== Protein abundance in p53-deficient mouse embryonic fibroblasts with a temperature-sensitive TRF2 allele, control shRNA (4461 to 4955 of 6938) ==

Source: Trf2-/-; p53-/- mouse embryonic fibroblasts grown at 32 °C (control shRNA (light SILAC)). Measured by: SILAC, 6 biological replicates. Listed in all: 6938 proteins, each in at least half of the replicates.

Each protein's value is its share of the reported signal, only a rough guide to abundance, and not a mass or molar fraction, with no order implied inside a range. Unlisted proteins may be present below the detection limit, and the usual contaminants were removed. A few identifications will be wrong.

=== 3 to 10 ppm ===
2310022A10Rik; Aasdhppt; Abcb7; Abcc3; Abcc4; Abcg2; Abhd6; Abi2; Acad10; Acp6; Actr5; Actr6; Acyp2; Adat3; Adgrl3; Aff4; Agpat1; Agpat2; Akap11; Akr1e2; Amotl2; Ank1.
Anks1a; Antxr2; App; Appbp2; Appl2; Arhgef17; Arhgef5; Arid2; Arid5b; Arl2bp; Arl6ip4; Armh3; Asb6; Atf1; Atf7; Atf7ip2; Atg16l1; Atp11a; Atp11c; Atp7a; Aurka; Avl9.
Baz1a; Bcap29; Bcs1l; Blm; Bloc1s1; Bloc1s4; Bola3; Brd8; Ca13; Cacna1a; Casc3; Ccdc134; Ccdc50; Ccdc85b; Ccdc97; Ccny; Cd14; Cd302; Cd99l2; Cdc37l1; Cdc42se2; Cdh13.
Cdk17; Cdk5rap2; Cdr2l; Cds2; Cep131; Cers5; Cetn2; Cfap418; Chchd5; Chd6; Chkb; Chmp7; Chrac1; Chst14; Ciao3; Ciz1; Ckap2l; Clptm1l; Cog8; Col2a1; Col4a1; Col4a2.
Comtd1; Coprs; Cpox; Csad; Cuedc2; Cxxc1; Cyfip2; Cyhr1; Cyp1b1; Daxx; Dcaf1; Dda1; Dennd2b; Dgcr8; Dhcr7; Dicer1; Dnajc17; Dnajc19; Dnase2; Dnph1; Dock9; DSCC1.
Dym; Echdc2; Edem3; Eef1akmt4/Eef1akmt4-Ece2; Efr3a; Egln1; Eif1a; Eif4a2; Ell; Emc10; Emsy; Epg5; Epn3; Erap1; Ergic2; Ess2; Etv6; Ezh2; F2r; Fam118b; Fam210a; Fam32a.
Fars2; Fastkd5; Fbxo4; Fdft1; Flcn; Foxk2; Foxp4; Fpgs; Fuca1; Fv1; Fzd2; Gab1; Galns; Gap43; Gemin6; Ggct; Ggcx; Ggps1; Glce; Gli3; Glmp; Gnpda2.
Golph3l; Golt1b; Gon7; Gpalpp1; Gpat4; Gpr107; Gpsm2; Grpel2; Gstz1; Gtf2a2; Gtf2h4; Guf1; H2-D1/H2-L; Hagh; Haus8; Hectd3; Hira; Hmg20a; Hmgn3; Hook2; Hps5; Hps6.
Hsd17b8; Hsdl1; Hspb8; Hycc1; Ifi30; Ifnar2; Ift81; Il1rn; Itfg1; Itprip; Ivns1abp; Jam3; Jun; Kank3; Kcmf1; Kct2; Kdelr2; Kdm4a; Kdm5a; Kdsr; Keap1; Kin.
Klc4; Klhl22; Lage3; Lama5; Ldah; Lgals8; Lgals9; Loxl1; Lrch4; Lrp6; Lrrc57; Lrrc8a; Maco1; Magi3; Man1b1; Manbal; Mark3; Mast4; Mastl; Mbnl2; Mbnl3; Mboat7.
Mcub; Med10; Med28; Med29; Med4; Med8; Med9; Meis2; Men1; Mettl21A; Mettl9; Mfsd1; Mgat2; Mgp; Micos13; Mindy1; Mlst8; Morc2a; Mpc1; Mrgbp; Mrpl18; Mrpl27.
Mrpl28; Mrpl34; Mrpl48; Mrpl51; Mrpl54; Mrpl58; Mrps24; Msln; Mtco1; Mtif2; Myo1d; Mzt2; N4bp1; Naa16; Nadk; Nbn; Ncaph2; Ndufa11; Ndufaf4; Ndufaf5; Ndufb6; Ndufb8.
Nectin2; Nepro; Ngef; Nhlrc3; Nipsnap1; Nudt3; Ocrl; Ogfod3; Orc1; Orc2; Ormdl2; Otulin; P3h3; Pak4; Pank3; Parl; Parp4; Paxip1; Pbx3; Pbxip1; Pcdhgc3; Pde8a.
Pex39; Pfkfb2; Phf14; Phf23; Pi4kb; Pik3ca; Pip4p1; Pip5k1a; Pja2; Plaur; Plekha5; Plekhh2; Plscr1; Pmf1; Pmm1; Pms1; Pnkd; Pnpla8; Pnpo; Pold3; Pole; Pole4.
Polr2k; Polr3d; Polr3e; Polr3f; Polrmt; Ppp1r12c; Ppp2r2d; Ppp2r5b; Ppp3cb; Prkd2; Prl2c3/Prl2c2; Prmt9; Prpf18; Prr12; Pstk; Ptar1; Ptcd2; Ptges; Ptrh1; Ptrhd1; Pxdn; Pygo2.
Q922M7 (Ashwin); Q9CRC3 (UPF0235 protein C15orf40 homolog); Q9D7E4 (UPF0449 protein C19orf25 homolog); Qrsl1; Qser1; R3hcc1; Rab30; Rab3il1; Rab4a; Rabac1; Rabl6; Rapgef1; Rb1; Rbck1; Rbm45; Rbmx; Rbpms; Rbsn; Rcc1l; Reep3; Rflnb; Rgs10.
Ric1; Rnf14; Rnf25; Rpp14; Rpusd3; Rtf2; Samd4b; Sardh; Sars2; Scamp4; Scarb1; Sco2; Scoc; Sdc1; Sdhaf4; Sdhd; Sec61a2; Selenoo; Serpinb1a; Setd1a; Setdb1; Sirt1.
Sirt5; Slc20a2; Slc25a32; Slc25a40; Slc39a10; Slc5a3; Slc6a8; Slc9a1; Smad1; Smcr8; Smg6; Smg7; Smug1; Smyd3; Snrnp27; Snupn; Snx8; Sp3; Spag5; Spast; Sphk2; Spryd7.
Stambpl1; Stard13; Stat2; Stat5b; Steap2; Stim2; Stx6; Supt7l; Surf1; Syf2; Syngr2; Synrg; Tab2; Taf4; Taf6l; Tank; Taok2; Taok3; Tapt1; Tbc1d22a; Tbc1d24; Tbcel.
Tbl1xr1; Tbpl1; Tcaf2; Tcf12; Tdp1; Tecpr1; Tefm; Telo2; Tent4b; Tgif2; Thbd; Thsd7a; Timm10b; Timp2; Timp3; Tle3; Tlk2; Tmbim6; Tmem181a; Tmem259; Tmem70; Tmem97.
Tnfrsf10b; Tns1; Tomm6; Tp53bp2; Tpd52l1; Tpm3-rs7; Tprg1l; Traf2; Tram1; Trappc1; Trappc13; Trappc9; Triap1; Trim2; Trim23; Trmu; Tsc1; Ttc13; Ttc3; Ttc33; Ttf2; Tusc3.
Tut1; Tut4; Twsg1; Tyw1; Ube2s; Ubp1; Ubr7; Uckl1; Ulk1; Unc119; Unk; Usp38; Uxs1; Uxt; Vamp4; Vasn; Vkorc1; Wdr19; Wdr7; Wdr91; Wipi1; Wwox.
Yeats2; Yipf3; Yju2; Zdhhc20; Zdhhc5; Zfand6; Zgpat; Znf148; Znf516; Znf598; Zyg11b.